Apis mellifera LOC551113 (Multifunctional fusion protein)

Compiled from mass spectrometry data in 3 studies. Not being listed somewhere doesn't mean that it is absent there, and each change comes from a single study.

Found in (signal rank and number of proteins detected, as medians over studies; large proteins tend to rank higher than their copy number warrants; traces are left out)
- sperm | rank 320 of 3400 (1 study)
- antenna | rank 120 of 380 (1 study)
- whole body | rank 310 of 1700 (1 study)